Ceramide transfer protein (CERT1) in Homo sapiens (entries 1 to 200 of 602)

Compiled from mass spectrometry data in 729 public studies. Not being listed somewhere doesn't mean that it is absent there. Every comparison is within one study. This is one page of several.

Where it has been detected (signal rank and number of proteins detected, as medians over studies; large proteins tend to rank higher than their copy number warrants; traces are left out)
Ishikawa cells	no. 620 of 5400 (2 studies, 270 to 960)
LM2 cells	no. 790 of 7400 (1 study)
K029A cells	no. 890 of 6600 (1 study)
SNU-423 cells	no. 920 of 6600 (1 study)
cultured adipocytes	no. 920 of 6000 (1 study)
MD55A3 cells	no. 1200 of 7700 (1 study)
iPSC-derived retinal pigment epithelium	no. 1300 of 7600 (1 study)
retinal pigment epithelium	no. 1200 of 7100 (1 study)
GSC456 glioblastoma stem cells	no. 1300 of 7000 (1 study)
vertebra bone marrow	no. 1100 of 5400 (1 study)
endothelial colony forming cells	no. 1400 of 8300 (1 study)
KM12L4a cells	no. 1200 of 5600 (1 study)
pelvis	no. 1200 of 5400 (1 study)
HFFF2 cells (Homo sapiens with Human betaherpesvirus 5)	no. 1300 of 6800 (1 study)
kidney tubular epithelial cells	no. 1600 of 9200 (1 study)
GP2d cells	no. 1300 of 6200 (1 study)
monocyte-derived macrophages	no. 1200 of 5000 (8 studies, middle half 700 to 1800)
KBM-7 cells	no. 1500 of 7500 (1 study)
A673 cells	no. 1300 of 5900 (2 studies, 320 to 2400)
naive pluripotent stem cells	no. 1200 of 4300 (1 study)
NCI-H929 cells	no. 1700 of 8500 (1 study)
KG-1 cells	no. 1400 of 6000 (1 study)
Hep3B2.1-7 cells	no. 1500 of 6600 (1 study)
tumor	no. 1500 of 6200 (1 study)
JJN-3 cells	no. 1700 of 8400 (1 study)
vertebra	no. 1400 of 5700 (1 study)
SK-MEL-28 cells	no. 2000 of 11000 (1 study)
SEM cells	no. 1700 of 8100 (1 study)
pancreatic neuroendocrine neoplasm	no. 1600 of 7000 (1 study)
A-498 cells	no. 1700 of 7400 (1 study)
pleura	no. 1500 of 5500 (1 study)
stem cell-derived cerebral organoids	no. 1500 of 5600 (1 study)
colorectal tumor	no. 2000 of 10000 (1 study)
skull	no. 1500 of 5100 (1 study)
TEX cells	no. 1700 of 6800 (1 study)
bronchial epithelial cells	no. 1200 of 3600 (2 studies, 630 to 1900)
HCCLM3 cells	no. 1600 of 5800 (1 study)
low-grade serous ovarian cancer cells	no. 1200 of 3400 (1 study)
Calu-3 cells (Homo sapiens with Severe acute respiratory syndrome coronavirus 2)	no. 1800 of 7400 (4 studies, 1200 to 2300)
intermediate monocytes	no. 1400 of 4100 (1 study)
low-grade serous ovarian carcinoma cell lines	no. 1600 of 5500 (1 study)
RC-K8 cells	no. 1900 of 7800 (1 study)
LS180 cells	no. 2200 of 11000 (1 study)
bronchial epithelial cells (Homo sapiens with Severe acute respiratory syndrome-related coronavirus)	no. 1600 of 5400 (1 study)
OVCAR-8 cells	no. 1700 of 6300 (2 studies, 1200 to 2300)
midbrain organoids	no. 1700 of 6300 (1 study)
RKO cells	no. 1800 of 6500 (6 studies, 960 to 2600)
glioma stem cells	no. 2000 of 8500 (2 studies)
luminal progenitor cells	no. 1700 of 5800 (1 study)
BT-549 cells	no. 1900 of 7000 (3 studies, 1700 to 2400)
bronchial epithelial cells (Homo sapiens with Severe acute respiratory syndrome coronavirus 2)	no. 1700 of 5400 (1 study)
pelvis bone marrow	no. 1700 of 5500 (1 study)
LX-2 cells	no. 2000 of 7300 (2 studies, 1700 to 2200)
Mono-Mac-6 cells	no. 1800 of 6000 (1 study)
fibroblasts (Homo sapiens with human cytomegalovirus)	no. 1900 of 6600 (1 study)
WM239A cells	no. 2000 of 7200 (1 study)
KG-1a cells	no. 1800 of 6000 (1 study)
trophectoderm-like cells	no. 2200 of 8600 (1 study)
mammary epithelial and breast cancer cell lines	no. 1600 of 4300 (1 study)
ovarian clear cell carcinoma cells	no. 1900 of 6100 (1 study)
HFFF2 cells	no. 2000 of 6700 (1 study)
hESC-derived organoids	no. 2100 of 7200 (1 study)
microglia	no. 2100 of 7200 (1 study)
Ewing sarcoma cells	no. 2100 of 7300 (1 study)
OCI-Ly1 cells	no. 2200 of 7900 (1 study)
pancreatic tumor	no. 2300 of 8200 (2 studies, 2000 to 2600)
MEL202 R625G-DEG cells	no. 2200 of 7900 (1 study)
NB1 cells	no. 2300 of 8300 (2 studies, 1500 to 3100)
lymphoblastoid cells	no. 1500 of 3600 (2 studies, 1200 to 1900)
Calu-3 cells	no. 2200 of 7400 (2 studies, 2100 to 2300)
U1 cells (Homo sapiens with Human immunodeficiency virus 1)	no. 2100 of 6400 (1 study)
cancer cell lines	no. 2100 of 6900 (2 studies, 1900 to 2400)
iPSC-derived astrocytes (Homo sapiens with JC polyomavirus)	no. 2200 of 7600 (1 study)
T2 cells	no. 1800 of 4700 (1 study)
DAOY cells	no. 2000 of 5900 (2 studies, 1800 to 2200)
MM6 cells	no. 2000 of 5900 (1 study)
T-ALL cells	no. 2200 of 7500 (1 study)
U937 cells	no. 2000 of 5800 (5 studies, 1400 to 3100)
osteoblasts	no. 2200 of 7100 (1 study)
HaCaT cells (Homo sapiens with Human alphaherpesvirus 1)	no. 2000 of 5800 (1 study)
NCI-H1568 cells	no. 2200 of 7200 (1 study)
synovial membrane	no. 2200 of 7000 (1 study)
fibroblasts (Homo sapiens with Murine respirovirus)	no. 2300 of 7300 (1 study)
organotypic epidermis	no. 2200 of 6700 (1 study)
placenta barrier model	no. 2200 of 7000 (1 study)
SGBS preadipocytes	no. 1400 of 2600 (1 study)
intestinal epithelial cell monolayers	no. 2000 of 5500 (1 study)
GAMG cells	no. 2200 of 7000 (2 studies, 1500 to 2900)
blood neutrophils	no. 1700 of 4000 (7 studies, 1200 to 2200)
skin-derived mast cells	no. 1700 of 4100 (1 study)
tear fluid	no. 1500 of 3100 (3 studies, 360 to 2000)
A549 cells (Homo sapiens with Simian adenovirus Y25 with Severe acute respiratory syndrome coronavirus 2)	no. 2200 of 6400 (1 study)
SNU-C5 cells (Homo sapiens with Escherichia coli)	no. 2600 of 9100 (1 study)
urothelial cells	no. 2400 of 7500 (1 study)
MRC-5 cells	no. 2100 of 5900 (1 study)
RS4;11 cells	no. 2100 of 5800 (1 study)
HFFF-TERT fibroblasts (Homo sapiens with Human betaherpesvirus 5)	no. 2300 of 7000 (2 studies, 1700 to 2900)
H9 embryonic stem cells	no. 1800 of 4600 (1 study)
neutrophils	no. 1500 of 3100 (4 studies, 1100 to 1700)
cultured breast cell line	no. 2300 of 6900 (1 study)
MRC-5 cells (Homo sapiens with Simian adenovirus Y25 with Severe acute respiratory syndrome coronavirus 2)	no. 2100 of 5900 (1 study)
circulating osteoprogenitor cells	no. 1500 of 2900 (1 study)
NT2-D1 cells	no. 2000 of 4800 (1 study)
colon	no. 2100 of 5800 (2 studies, 810 to 3500)
ARPE-19 cells	no. 2600 of 8300 (1 study)
Caco-2 cells (Homo sapiens with Severe acute respiratory syndrome coronavirus 2)	no. 2000 of 5100 (4 studies, 1700 to 2200)
T47D cells	no. 2100 of 5700 (4 studies, 1700 to 2700)
pancreatic duct-like organoids	no. 1800 of 4200 (1 study)
oocytes	no. 1200 of 1900 (1 study)
3D bone model	no. 1700 of 3300 (1 study)
SNU-C5 cells	no. 2500 of 8000 (1 study)
metastatic pancreatic ductal adenocarcinoma tumor	no. 2400 of 7000 (1 study)
embryonic stem cells	no. 2400 of 7200 (5 studies, 1600 to 3600)
fibroblasts	no. 2400 of 7000 (4 studies, 2200 to 4300)
Jurkat cells	no. 2300 of 6500 (14 studies, middle half 1900 to 3100)
foreskin fibroblasts	no. 2100 of 5100 (2 studies, 1800 to 2300)
osteosarcoma cells	no. 2400 of 7100 (1 study)
KARPAS-45 cells	no. 1700 of 3400 (1 study)
adrenal gland	no. 2400 of 6900 (2 studies, 1900 to 2900)
macrophages	no. 1800 of 3900 (1 study)
cervical squamous cell carcinoma cells	no. 2300 of 6300 (1 study)
MDA-MB-231-LM2 cells	no. 2200 of 5600 (1 study)
ME-1 cells	no. 2200 of 5800 (1 study)
subcutaneous adipose tissue	no. 2000 of 4800 (2 studies, 1300 to 2700)
iPSC-derived microglia	no. 2400 of 6700 (2 studies, 1800 to 3100)
SD-1 cells	no. 2200 of 5700 (1 study)
induced pluripotent stem cells	no. 2500 of 7300 (17 studies, middle half 2000 to 2700)
iPS cells	no. 1800 of 3800 (4 studies, 1300 to 3000)
hTERT RPE-1 cells	no. 2500 of 7100 (3 studies, 1900 to 4200)
monocytes	no. 1600 of 3100 (2 studies, 1500 to 1800)
lung	no. 2300 of 5800 (5 studies, 1800 to 3200)
UPMM2 cells	no. 1600 of 3000 (1 study)
ovarian carcinoma	no. 2000 of 4400 (1 study)
HaCaT cells	no. 2700 of 8400 (3 studies, 2000 to 4100)
2102Ep cells	no. 1700 of 3200 (1 study)
bronchoalveolar lavage fluid	no. 2000 of 4600 (1 study)
stem cell-derived cardiomyocyte aggregates	no. 1900 of 4000 (1 study)
OCI-AML2 cells	no. 2200 of 5200 (2 studies, 1800 to 2600)
SKM-1 cells	no. 2300 of 6000 (1 study)
SIG-M5 cells	no. 2300 of 5800 (1 study)
urothelial cells (Homo sapiens with BK polyomavirus)	no. 2600 of 7500 (1 study)
KMS-34 cells	no. 2100 of 4700 (1 study)
iPSC-derived myoblasts	no. 2300 of 5700 (1 study)
iPSC-derived neural cells	no. 2800 of 8300 (1 study)
low-density neutrophils	no. 1700 of 3200 (1 study)
A549 cells (Homo sapiens with Influenza A virus)	no. 2800 of 8600 (3 studies, 2500 to 4000)
germinal vesicle oocytes	no. 2400 of 6000 (1 study)
prefrontal cortex	no. 2900 of 8500 (1 study)
nasal epithelium ALI culture	no. 2000 of 4300 (1 study)
MDA-MB-231 cells	no. 2400 of 5900 (17 studies, middle half 2100 to 3100)
iPSC-derived neuronal cells	no. 2700 of 7600 (1 study)
lymphoma cell lines	no. 3000 of 9100 (1 study)
monocyte-derived mature dendritic cells	no. 1900 of 3900 (1 study)
UPMD2 cells	no. 1800 of 3200 (1 study)
renal proximal tubular epithelial cells (Homo sapiens with BK polyomavirus)	no. 2700 of 7500 (1 study)
SCaBER cells	no. 2300 of 5400 (1 study)
sperm	no. 2200 of 5000 (5 studies, 1100 to 3000)
BT-474 cells	no. 2400 of 5800 (4 studies, 1500 to 3800)
melanoma	no. 2700 of 7400 (2 studies, 2200 to 3200)
differentiated neural progenitor cells	no. 2400 of 5900 (1 study)
iPSC-derived cardioids	no. 2100 of 4600 (1 study)
EBC-1 cells	no. 2700 of 7100 (1 study)
Caco-2 cells	no. 2400 of 5700 (4 studies, 2100 to 4600)
nasal epithelium ALI culture (Homo sapiens with Severe acute respiratory syndrome coronavirus 2)	no. 2100 of 4300 (1 study)
AsPC-1 cells	no. 2300 of 5300 (2 studies, 1900 to 2700)
THP-1 macrophages (Homo sapiens with Vaccinia virus)	no. 2700 of 7200 (1 study)
UPMM3 cells	no. 1800 of 3200 (1 study)
bone marrow mesenchymal stem cells	no. 2700 of 7100 (1 study)
sputum	no. 1600 of 2600 (1 study)
bone marrow plasma cells	no. 2300 of 4900 (2 studies, 1800 to 2700)
A549 cells (Homo sapiens with Severe acute respiratory syndrome coronavirus 2)	no. 2500 of 6000 (2 studies, 2400 to 2500)
giant cell tumor of bone cells	no. 2700 of 7000 (1 study)
LNCaP cells	no. 2500 of 6100 (6 studies, 2300 to 3800)
A549 cells	no. 2700 of 6900 (21 studies, middle half 2500 to 3500)
glioblastoma cells	no. 3000 of 8700 (2 studies, 2500 to 3600)
VCaP cells	no. 2700 of 7100 (1 study)
BT40 cells	no. 2200 of 4600 (1 study)
renal proximal tubular epithelial cells	no. 2800 of 7500 (1 study)
CD34+ hematopoietic stem/progenitor cells	no. 2700 of 7000 (1 study)
SK-BR-3 cells	no. 2500 of 5700 (2 studies, 1800 to 3100)
MFM223 and MDA-MB-231 cells	no. 2700 of 6900 (1 study)
KM12C cells	no. 2700 of 6800 (1 study)
testis	no. 2500 of 5700 (1 study)
MM.1S cells	no. 2700 of 6800 (5 studies, 2200 to 3500)
pancreatic islets	no. 2300 of 4700 (3 studies, 2200 to 2900)
LPS141 cells	no. 2700 of 6600 (1 study)
synovial fibroblasts	no. 2600 of 6000 (1 study)
OCI-AML3 cells	no. 2400 of 5200 (2 studies, 2300 to 2500)
SK-N-BE(2)-C cells	no. 2300 of 4700 (1 study)
white matter	no. 2800 of 6900 (1 study)
U-87 MG cells	no. 2400 of 5200 (2 studies, 1900 to 2900)
HT-1080 cells	no. 2700 of 6600 (4 studies, 2200 to 4500)
OPM-2 cells	no. 3000 of 8100 (1 study)
ML-2 cells	no. 2600 of 5800 (1 study)
tumor-associated macrophages	no. 2300 of 4700 (2 studies, 1500 to 3100)
PL-21 cells	no. 2600 of 5700 (1 study)
uterine fluid	no. 1700 of 2400 (1 study)
SKOV3-IP1 cells	no. 2700 of 6300 (1 study)
BeWo b30 cells	no. 2200 of 4000 (1 study)
MCF-7 cells	no. 2800 of 6600 (17 studies, middle half 2600 to 2800)